**Pacs, AT03104p, Drosophila melanogaster [Q8MRS5]**

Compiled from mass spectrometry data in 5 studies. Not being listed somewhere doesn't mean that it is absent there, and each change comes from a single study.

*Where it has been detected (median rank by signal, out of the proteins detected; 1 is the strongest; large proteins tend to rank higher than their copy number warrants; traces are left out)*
- head; #1500 of 5300 (1 study)
- S2R+ cells; #1500 of 4200 (1 study)
- prepupa; #3800 of 6900 (1 study)
- larva; #3300 of 5000 (1 study)
- testis; #3800 of 5700 (1 study)

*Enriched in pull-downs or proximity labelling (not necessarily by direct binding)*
- anti-BRP immunoprecipitation vs IgG control [immunoprecipitates from synaptosome preparations of adult Drosophila melanogaster heads]: 8.2-fold (n=4)